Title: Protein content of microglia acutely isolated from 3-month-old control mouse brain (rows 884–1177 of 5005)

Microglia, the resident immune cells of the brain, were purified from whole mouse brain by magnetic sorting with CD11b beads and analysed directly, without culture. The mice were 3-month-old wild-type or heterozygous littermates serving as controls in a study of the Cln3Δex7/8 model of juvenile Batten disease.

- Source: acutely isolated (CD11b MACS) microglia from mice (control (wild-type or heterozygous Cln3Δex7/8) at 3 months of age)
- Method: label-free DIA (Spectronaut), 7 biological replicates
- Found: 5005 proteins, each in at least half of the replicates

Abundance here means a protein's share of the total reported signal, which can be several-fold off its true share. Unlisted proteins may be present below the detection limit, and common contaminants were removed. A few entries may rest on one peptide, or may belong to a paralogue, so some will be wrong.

Apbb1ip (Amyloid beta A4 precursor protein-binding family B member 1-interacting protein): 190 ppm; Pabpn1 (Polyadenylate-binding protein 2): 190 ppm; Sh2b2 (SH2B adapter protein 2): 190 ppm; Elob (Elongin-B): 190 ppm; Prps2 (Ribose-phosphate pyrophosphokinase 2): 190 ppm; Padi2 (Protein-arginine deiminase type-2): 190 ppm; Dcxr (L-xylulose reductase): 190 ppm; Tpd52l2 (Tumor protein D54): 190 ppm.
Arf5 (ADP-ribosylation factor 5): 190 ppm; Unc93b1 (Protein unc-93 homolog B1): 190 ppm; Pck2 (Phosphoenolpyruvate carboxykinase [GTP], mitochondrial): 190 ppm; Vamp3 (Vesicle-associated membrane protein 3): 190 ppm; C1qc (Complement C1q subcomponent subunit C): 190 ppm; Limd2 (LIM domain-containing protein 2): 190 ppm; Tagln3 (Transgelin-3): 190 ppm; P01864 (Ig gamma-2A chain C region secreted form): 190 ppm.
Pcyox1 (Prenylcysteine oxidase 1): 180 ppm; Dctn2 (Dynactin subunit 2): 180 ppm; Ndufa2 (NADH dehydrogenase [ubiquinone] 1 alpha subcomplex subunit 2): 180 ppm; Septin2 (Septin-2): 180 ppm; Rab18 (Ras-related protein Rab-18): 180 ppm; Rab8b (Ras-related protein Rab-8B): 180 ppm; Stx12 (Syntaxin-12): 180 ppm; Pald1 (Paladin): 180 ppm.
Calu (Calumenin): 180 ppm; Slc25a12 (Electrogenic aspartate/glutamate antiporter SLC25A12, mitochondrial): 180 ppm; Clip2 (CAP-Gly domain-containing linker protein 2): 180 ppm; Ndufv2 (NADH dehydrogenase [ubiquinone] flavoprotein 2, mitochondrial): 180 ppm; Gng12 (Guanine nucleotide-binding protein G(I)/G(S)/G(O) subunit gamma-12): 180 ppm; Spcs3 (Signal peptidase complex subunit 3): 180 ppm; Fgd2 (FYVE, RhoGEF and PH domain-containing protein 2): 180 ppm; Vim (Vimentin): 180 ppm.
Snrpb/Snrpn (Small nuclear ribonucleoprotein-associated protein B): 180 ppm; Pygb (Glycogen phosphorylase, brain form): 180 ppm; Itgb5 (Integrin beta-5): 180 ppm; Mtch2 (Mitochondrial carrier homolog 2): 180 ppm; Atp1b3 (Sodium/potassium-transporting ATPase subunit beta-3): 180 ppm; Ly86 (Lymphocyte antigen 86): 180 ppm; Sparc (SPARC): 180 ppm; Snrnp200 (U5 small nuclear ribonucleoprotein 200 kDa helicase): 180 ppm.
Psmd8 (26S proteasome non-ATPase regulatory subunit 8): 180 ppm; Eftud2 (116 kDa U5 small nuclear ribonucleoprotein component): 180 ppm; Irak1 (Interleukin-1 receptor-associated kinase 1): 180 ppm; Chd4 (Chromodomain-helicase-DNA-binding protein 4): 180 ppm; Mif (Macrophage migration inhibitory factor): 180 ppm; Creg1 (Protein CREG1): 180 ppm; Hars1 (Histidine--tRNA ligase, cytoplasmic): 180 ppm; Rbm3 (RNA-binding protein 3): 180 ppm.
Ddx3x (ATP-dependent RNA helicase DDX3X): 180 ppm; Pdcd6ip (Programmed cell death 6-interacting protein): 180 ppm; Sod2 (Superoxide dismutase [Mn], mitochondrial): 180 ppm; Git2 (ARF GTPase-activating protein GIT2): 180 ppm; Ociad1 (OCIA domain-containing protein 1): 180 ppm; Dhrs1 (Dehydrogenase/reductase SDR family member 1): 180 ppm; Psmd2 (26S proteasome non-ATPase regulatory subunit 2): 180 ppm; Slc12a9 (Solute carrier family 12 member 9): 180 ppm.
Pafah1b3 (Platelet-activating factor acetylhydrolase IB subunit alpha1): 180 ppm; Sec61g (Protein transport protein Sec61 subunit gamma): 180 ppm; Selenbp1 (Methanethiol oxidase): 180 ppm; Gsdmd (Gasdermin-D): 180 ppm; Rab3d (Ras-related protein Rab-3D): 180 ppm; Thrap3 (Thyroid hormone receptor-associated protein 3): 170 ppm; Ptpn1 (Tyrosine-protein phosphatase non-receptor type 1): 170 ppm; Acyp1 (Acylphosphatase-1): 170 ppm.
Cltb (Clathrin light chain B): 170 ppm; Mtap (S-methyl-5'-thioadenosine phosphorylase): 170 ppm; Tbca (Tubulin-specific chaperone A): 170 ppm; Nop9 (Nucleolar protein 9): 170 ppm; Acadvl (Very long-chain specific acyl-CoA dehydrogenase, mitochondrial): 170 ppm; Twf1 (Twinfilin-1): 170 ppm; Tsn (Translin): 170 ppm; Etfdh (Electron transfer flavoprotein-ubiquinone oxidoreductase, mitochondrial): 170 ppm.
Nucb1 (Nucleobindin-1): 170 ppm; Snrpd3 (Small nuclear ribonucleoprotein Sm D3): 170 ppm; Napa (Alpha-soluble NSF attachment protein): 170 ppm; Cops3 (COP9 signalosome complex subunit 3): 170 ppm; Smarcc2 (SWI/SNF complex subunit SMARCC2): 170 ppm; Camk1 (Calcium/calmodulin-dependent protein kinase type 1): 170 ppm; Sacm1l (Phosphatidylinositol-3-phosphatase SAC1): 170 ppm; Tm9sf2 (Transmembrane 9 superfamily member 2): 170 ppm.
Snrpa1 (U2 small nuclear ribonucleoprotein A'): 170 ppm; Suclg2 (Succinate--CoA ligase [GDP-forming] subunit beta, mitochondrial): 170 ppm; Rbm25 (RNA-binding protein 25): 170 ppm; Timm13 (Mitochondrial import inner membrane translocase subunit Tim13): 170 ppm; Lims1 (LIM and senescent cell antigen-like-containing domain protein 1): 170 ppm; Lmnb2 (Lamin-B2): 170 ppm; Nap1l1 (Nucleosome assembly protein 1-like 1): 170 ppm; Gatd1 (Glutamine amidotransferase-like class 1 domain-containing protein 1): 170 ppm.
Copb1 (Coatomer subunit beta): 170 ppm; Ccar1 (Cell division cycle and apoptosis regulator protein 1): 170 ppm; Acp1 (Low molecular weight phosphotyrosine protein phosphatase): 170 ppm; Dnajb11 (DnaJ homolog subfamily B member 11): 170 ppm; Phf5a (PHD finger-like domain-containing protein 5A): 170 ppm; Nudcd3 (NudC domain-containing protein 3): 170 ppm; Ndufa7 (NADH dehydrogenase [ubiquinone] 1 alpha subcomplex subunit 7): 170 ppm; Mtpn (Myotrophin): 170 ppm.
Coro1c (Coronin-1C): 170 ppm; Ilk (Scaffold protein ILK): 170 ppm; Cnbp (CCHC-type zinc finger nucleic acid binding protein): 170 ppm; G3bp1 (Ras GTPase-activating protein-binding protein 1): 170 ppm; Parvg (Gamma-parvin): 170 ppm; Ndufa10 (NADH dehydrogenase [ubiquinone] 1 alpha subcomplex subunit 10, mitochondrial): 170 ppm; Ndufb9 (NADH dehydrogenase [ubiquinone] 1 beta subcomplex subunit 9): 170 ppm; Ddah2 (Putative hydrolase DDAH2): 170 ppm.
Eif2s3y (Eukaryotic translation initiation factor 2 subunit 3, Y-linked): 170 ppm; Edf1 (Endothelial differentiation-related factor 1): 170 ppm; Ddx21 (Nucleolar RNA helicase 2): 170 ppm; Decr1 (2,4-dienoyl-CoA reductase [(3E)-enoyl-CoA-producing], mitochondrial): 170 ppm; Psmd3 (26S proteasome non-ATPase regulatory subunit 3): 170 ppm; Dpy30 (Protein dpy-30 homolog): 160 ppm; Isoc2a (Isochorismatase domain-containing protein 2A): 160 ppm; Chmp1b2 (Charged multivesicular body protein 1B2): 160 ppm.
Ankfy1 (Rabankyrin-5): 160 ppm; Top1 (DNA topoisomerase 1): 160 ppm; Tmed9 (Transmembrane emp24 domain-containing protein 9): 160 ppm; Sncb (Beta-synuclein): 160 ppm; Rab5b (Ras-related protein Rab-5B): 160 ppm; Ube2k (Ubiquitin-conjugating enzyme E2 K): 160 ppm; Derl1 (Derlin-1): 160 ppm; Gsn (Gelsolin): 160 ppm.
Adap2 (Arf-GAP with dual PH domain-containing protein 2): 160 ppm; Mog (Myelin-oligodendrocyte glycoprotein): 160 ppm; Ndufb8 (NADH dehydrogenase [ubiquinone] 1 beta subcomplex subunit 8, mitochondrial): 160 ppm; Was (Actin nucleation-promoting factor WAS): 160 ppm; Mydgf (Myeloid-derived growth factor): 160 ppm; Reep5 (Receptor expression-enhancing protein 5): 160 ppm; Gnaq (Guanine nucleotide-binding protein G(q) subunit alpha): 160 ppm; Psmc4 (26S proteasome regulatory subunit 6B): 160 ppm.
Syk (Tyrosine-protein kinase SYK): 160 ppm; Csf1r (Macrophage colony-stimulating factor 1 receptor): 160 ppm; As3mt (Arsenite methyltransferase): 160 ppm; Ivd (Isovaleryl-CoA dehydrogenase, mitochondrial): 160 ppm; Camk2d (Calcium/calmodulin-dependent protein kinase type II subunit delta): 160 ppm; Pcnt (Pericentrin): 160 ppm; Rab5a (Ras-related protein Rab-5A): 160 ppm; Denr (Density-regulated protein): 160 ppm.
Rnmt (mRNA cap guanine-N(7) methyltransferase): 160 ppm; Flna (Filamin-A): 160 ppm; Abat (4-aminobutyrate aminotransferase, mitochondrial): 160 ppm; Rad23a (UV excision repair protein RAD23 homolog A): 160 ppm; Get3 (ATPase GET3): 160 ppm; Uqcr10 (Cytochrome b-c1 complex subunit 9): 160 ppm; Hnmt (Histamine N-methyltransferase): 160 ppm; Paics (Bifunctional phosphoribosylaminoimidazole carboxylase/phosphoribosylaminoimidazole succinocarboxamide synthetase): 160 ppm.
Rangap1 (Ran GTPase-activating protein 1): 160 ppm; Psmd6 (26S proteasome non-ATPase regulatory subunit 6): 160 ppm; Mybbp1a (Myb-binding protein 1A): 160 ppm; Magoh (Protein mago nashi homolog): 160 ppm; Atp6v1c1 (V-type proton ATPase subunit C 1): 160 ppm; Scamp2 (Secretory carrier-associated membrane protein 2): 160 ppm; Tmem43 (Transmembrane protein 43): 160 ppm; Lamtor1 (Ragulator complex protein LAMTOR1): 160 ppm.
Csad (Cysteine sulfinic acid decarboxylase): 160 ppm; Snx6 (Sorting nexin-6): 160 ppm; Bacc1 (BPTF-associated chromatin complex component 1): 160 ppm; Dnaja2 (DnaJ homolog subfamily A member 2): 160 ppm; Coro7 (Coronin-7): 160 ppm; Actl6a (Actin-like protein 6A): 160 ppm; Lsm2 (U6 snRNA-associated Sm-like protein LSm2): 160 ppm; Sh3bp1 (SH3 domain-binding protein 1): 160 ppm.
Pafah1b1 (Platelet-activating factor acetylhydrolase IB subunit beta): 160 ppm; Hmgcl (Hydroxymethylglutaryl-CoA lyase, mitochondrial): 160 ppm; Ddx46 (Probable ATP-dependent RNA helicase DDX46): 160 ppm; Yars1 (Tyrosine--tRNA ligase, cytoplasmic): 160 ppm; Cx3cr1 (CX3C chemokine receptor 1): 160 ppm; Sh3gl1 (Endophilin-A2): 150 ppm; Ndufs2 (NADH dehydrogenase [ubiquinone] iron-sulfur protein 2, mitochondrial): 150 ppm; Eif3j1 (Eukaryotic translation initiation factor 3 subunit J-A): 150 ppm.
Lyn (Tyrosine-protein kinase Lyn): 150 ppm; Acin1 (Apoptotic chromatin condensation inducer in the nucleus): 150 ppm; Plbd2 (Putative phospholipase B-like 2): 150 ppm; Psmd12 (26S proteasome non-ATPase regulatory subunit 12): 150 ppm; Nefm (Neurofilament medium polypeptide): 150 ppm; Usp9x (Ubiquitin carboxyl-terminal hydrolase 9X): 150 ppm; Ptgr2 (Prostaglandin reductase 2): 150 ppm; Ugp2 (UTP--glucose-1-phosphate uridylyltransferase): 150 ppm.
Nomo1 (BOS complex subunit NOMO1): 150 ppm; Pip4k2b (Phosphatidylinositol 5-phosphate 4-kinase type-2 beta): 150 ppm; Rp2 (Protein XRP2): 150 ppm; Fcgr1 (High affinity immunoglobulin gamma Fc receptor I): 150 ppm; Eif3a (Eukaryotic translation initiation factor 3 subunit A): 150 ppm; Hnrnpll (Heterogeneous nuclear ribonucleoprotein L-like): 150 ppm; Numbl (Numb-like protein): 150 ppm; Ahcyl1 (S-adenosylhomocysteine hydrolase-like protein 1): 150 ppm.
Gtf2i (General transcription factor II-I): 150 ppm; Ndufb5 (NADH dehydrogenase [ubiquinone] 1 beta subcomplex subunit 5, mitochondrial): 150 ppm; Nmt1 (Glycylpeptide N-tetradecanoyltransferase 1): 150 ppm; Pak2 (Serine/threonine-protein kinase PAK 2): 150 ppm; Itgb1 (Integrin beta-1): 150 ppm; Rida (2-iminobutanoate/2-iminopropanoate deaminase): 150 ppm; Eif3b (Eukaryotic translation initiation factor 3 subunit B): 150 ppm; Safb2 (Scaffold attachment factor B2): 150 ppm.
Ndufs7 (NADH dehydrogenase [ubiquinone] iron-sulfur protein 7, mitochondrial): 150 ppm; Spcs1 (Signal peptidase complex subunit 1): 150 ppm; Lonp1 (Lon protease homolog, mitochondrial): 150 ppm; Hyou1 (Hypoxia up-regulated protein 1): 150 ppm; Srgap2 (SLIT-ROBO Rho GTPase-activating protein 2): 150 ppm; Fkbp5 (Peptidyl-prolyl cis-trans isomerase FKBP5): 150 ppm; Psmc3 (26S proteasome regulatory subunit 6A): 150 ppm; Acad8 (Isobutyryl-CoA dehydrogenase, mitochondrial): 150 ppm.
Lman2 (Vesicular integral-membrane protein VIP36): 150 ppm; Eif3g (Eukaryotic translation initiation factor 3 subunit G): 150 ppm; Cyth4 (Cytohesin-4): 150 ppm; S100a6 (Protein S100-A6): 150 ppm; Clint1 (Clathrin interactor 1): 150 ppm; Pik3r1 (Phosphatidylinositol 3-kinase regulatory subunit alpha): 150 ppm; Ptgds (Prostaglandin-H2 D-isomerase): 150 ppm; Tcerg1 (Transcription elongation regulator 1): 150 ppm.
Uqcrfs1 (Cytochrome b-c1 complex subunit Rieske, mitochondrial): 150 ppm; Pcca (Propionyl-CoA carboxylase alpha chain, mitochondrial): 150 ppm; Srsf6 (Serine/arginine-rich splicing factor 6): 150 ppm; Fen1 (Flap endonuclease 1): 150 ppm; Gnas (Guanine nucleotide-binding protein G(s) subunit alpha isoforms short): 150 ppm; Immt (MICOS complex subunit Mic60): 150 ppm; Aco1 (Cytoplasmic aconitate hydratase): 150 ppm; Ddb1 (DNA damage-binding protein 1): 150 ppm.
Comtd1 (Catechol O-methyltransferase domain-containing protein 1): 150 ppm; Nap1l4 (Nucleosome assembly protein 1-like 4): 150 ppm; Gm2a (Ganglioside GM2 activator): 150 ppm; Nherf1 (Na(+)/H(+) exchange regulatory cofactor NHE-RF1): 150 ppm; Oxsr1 (Serine/threonine-protein kinase OSR1): 150 ppm; Usp14 (Ubiquitin carboxyl-terminal hydrolase 14): 150 ppm; Rps15 (Small ribosomal subunit protein uS19): 150 ppm; Pdcd6 (Programmed cell death protein 6): 150 ppm.
Tmed2 (Transmembrane emp24 domain-containing protein 2): 150 ppm; Arhgap45 (Rho GTPase-activating protein 45): 150 ppm; Isoc1 (Isochorismatase domain-containing protein 1): 150 ppm; Rap2a (Ras-related protein Rap-2a): 150 ppm; Dguok (Deoxyguanosine kinase, mitochondrial): 150 ppm; Specc1 (Cytospin-B): 150 ppm; Cmtm3 (CKLF-like MARVEL transmembrane domain-containing protein 3): 140 ppm; Nek7 (Serine/threonine-protein kinase Nek7): 140 ppm.
Gusb (Beta-glucuronidase): 140 ppm; Syne1 (Nesprin-1): 140 ppm; Rcc1 (Regulator of chromosome condensation): 140 ppm; Thop1 (Thimet oligopeptidase): 140 ppm; Ikzf1 (DNA-binding protein Ikaros): 140 ppm; Aldh4a1 (Delta-1-pyrroline-5-carboxylate dehydrogenase, mitochondrial): 140 ppm; Snrpg (Small nuclear ribonucleoprotein G): 140 ppm; Tf (Serotransferrin): 140 ppm.
Tcof1 (Treacle protein): 140 ppm; Ahsa1 (Activator of 90 kDa heat shock protein ATPase homolog 1): 140 ppm; Hm13 (Signal peptide peptidase): 140 ppm; Arl6ip5 (PRA1 family protein 3): 140 ppm; Mpc2 (Mitochondrial pyruvate carrier 2): 140 ppm; Pgp (Glycerol-3-phosphate phosphatase): 140 ppm; Caprin1 (Caprin-1): 140 ppm; Rab1b (Ras-related protein Rab-1B): 140 ppm.
Anp32e (Acidic leucine-rich nuclear phosphoprotein 32 family member E): 140 ppm; Ccdc22 (Coiled-coil domain-containing protein 22): 140 ppm; Xpo1 (Exportin-1): 140 ppm; S100a4 (Protein S100-A4): 140 ppm; Nme1 (Nucleoside diphosphate kinase A): 140 ppm; Ak3 (GTP:AMP phosphotransferase AK3, mitochondrial): 140 ppm; Arrb2 (Beta-arrestin-2): 140 ppm; Ndufs5 (NADH dehydrogenase [ubiquinone] iron-sulfur protein 5): 140 ppm.
Srprb (Signal recognition particle receptor subunit beta): 140 ppm; Oat (Ornithine aminotransferase, mitochondrial): 140 ppm; Fkbp3 (Peptidyl-prolyl cis-trans isomerase FKBP3): 140 ppm; Nop58 (Nucleolar protein 58): 140 ppm; Vps4b (Vacuolar protein sorting-associated protein 4B): 140 ppm; Fmnl1 (Formin-like protein 1): 140 ppm; Ube2z (Ubiquitin-conjugating enzyme E2 Z): 140 ppm; Tmem109 (Voltage-gated monoatomic cation channel TMEM109): 140 ppm.
Tars1 (Threonine--tRNA ligase 1, cytoplasmic): 140 ppm; Srsf5 (Serine/arginine-rich splicing factor 5): 140 ppm; Manf (Mesencephalic astrocyte-derived neurotrophic factor): 140 ppm; Atp6v1g1 (V-type proton ATPase subunit G 1): 140 ppm; Myl1/Myl3 (Myosin light chain 1/3, skeletal muscle isoform): 140 ppm, found in 6 of 7; Cnpy3 (Protein canopy homolog 3): 140 ppm; Ndufs3 (NADH dehydrogenase [ubiquinone] iron-sulfur protein 3, mitochondrial): 140 ppm; Abl1 (Tyrosine-protein kinase ABL1): 140 ppm, found in 6 of 7.
Gnpda2 (Glucosamine-6-phosphate deaminase 2): 140 ppm; Xrn2 (5'-3' exoribonuclease 2): 140 ppm; Naca (Nascent polypeptide-associated complex subunit alpha, muscle-specific form): 140 ppm; Eci1 (Enoyl-CoA delta isomerase 1, mitochondrial): 140 ppm; Itga6 (Integrin alpha-6): 140 ppm; Myg1 (MYG1 exonuclease): 140 ppm; Srrm2 (Serine/arginine repetitive matrix protein 2): 140 ppm; Mcts1 (Malignant T-cell-amplified sequence 1): 140 ppm.
Lpcat3 (Lysophospholipid acyltransferase 5): 140 ppm; Psmd9 (26S proteasome non-ATPase regulatory subunit 9): 140 ppm; Blmh (Bleomycin hydrolase): 140 ppm; Myef2 (Myelin expression factor 2): 140 ppm; Uqcrb (Cytochrome b-c1 complex subunit 7): 140 ppm; Psmd1 (26S proteasome non-ATPase regulatory subunit 1): 140 ppm; Psmd4 (26S proteasome non-ATPase regulatory subunit 4): 140 ppm; Psmc1 (26S proteasome regulatory subunit 4): 140 ppm.
Septin11 (Septin-11): 140 ppm; Tnpo1 (Transportin-1): 140 ppm; Ctbs (Di-N-acetylchitobiase): 140 ppm; Cdk1 (Cyclin-dependent kinase 1): 140 ppm; Sf3b6 (Splicing factor 3B subunit 6): 140 ppm; Vamp8 (Vesicle-associated membrane protein 8): 140 ppm.